A0A287ALJ6 Ig-like domain-containing protein, Sus scrofa

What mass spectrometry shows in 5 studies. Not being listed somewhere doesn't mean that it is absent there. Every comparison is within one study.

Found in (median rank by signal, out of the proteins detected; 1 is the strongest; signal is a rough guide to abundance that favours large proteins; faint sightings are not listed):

  blood serum: rank 140 of 320 (1 study)
  ileal contents: rank 140 of 270 (1 study)
  heart left ventricle: rank 740 of 3500 (1 study)
  endometrium: rank 2500 of 5100 (1 study)

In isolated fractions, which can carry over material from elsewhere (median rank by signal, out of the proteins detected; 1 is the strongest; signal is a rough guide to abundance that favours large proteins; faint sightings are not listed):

  blood plasma, depleted of abundant proteins: rank 210 of 1100 (1 study)